Title: At5g01650 Tautomerase/MIF superfamily protein in Arabidopsis thaliana

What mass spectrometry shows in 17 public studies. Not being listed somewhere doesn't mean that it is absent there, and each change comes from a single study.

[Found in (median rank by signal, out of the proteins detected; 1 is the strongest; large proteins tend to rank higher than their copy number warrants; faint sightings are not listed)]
• leaf | no. 1000 of 2700 (6 studies, 440 to 1300)
• leaf epidermis | no. 1700 of 3700 (1 study)
• seedling | no. 1800 of 3800 (7 studies, 580 to 2400)
• seedling (Arabidopsis thaliana with Actinacidiphila cocklensis) | no. 1500 of 2400 (1 study)
• seedling (Arabidopsis thaliana with Actinacidiphila bryophytorum) | no. 1600 of 2400 (1 study)
• whole plant | no. 2300 of 4800 (2 studies, 1700 to 2900)
• leaf epidermis (Arabidopsis thaliana with Fusarium graminearum) | no. 2000 of 3600 (1 study)

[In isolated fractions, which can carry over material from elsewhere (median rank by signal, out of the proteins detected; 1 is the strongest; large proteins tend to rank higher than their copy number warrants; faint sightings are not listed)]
• cell suspension culture, soluble fraction | no. 170 of 6000 (1 study)

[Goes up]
• leaves of hydroponically grown Arabidopsis thaliana plants carrying dexamethasone-inducible HvCKX2 (DEX:CKX); cold (5 °C, 7 days) in the dark vs 20 °C at standard light, both with dexamethasone: 1.8×
• whole seedlings of Arabidopsis thaliana Col-0 grown 3 days in the dark; 24 h white light vs 0 h (etiolated): 1.6× (n=3)
• whole seedlings of Arabidopsis thaliana Col-0 grown 3 days in the dark; 48 h white light vs 0 h (etiolated): 2.2× (n=3)
• whole seedlings of Arabidopsis thaliana Col-0 grown 3 days in the dark; 72 h white light vs 0 h (etiolated): 2.7× (n=3)
• whole seedlings of Arabidopsis thaliana Col-0 grown 3 days in the dark; 96 h white light vs 0 h (etiolated): 2.5× (n=3)
• Arabidopsis thaliana Col-0 plants; carbon starvation vs control with carbon: 1.6× (n=4)
• Arabidopsis thaliana plants; carbon starvation vs control with carbon, in atg5 knockout: 1.7× (n=4)
• Arabidopsis thaliana plants; carbon starvation vs control with carbon, in atg7 knockout: 1.8× (n=4)
• Arabidopsis thaliana plants; carbon starvation vs control with carbon, in atg8 nine-gene mutant: 1.7× (n=4)

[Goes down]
• Arabidopsis thaliana Col-0 plants; nitrogen starvation vs control with nitrogen: 1.7× (n=4)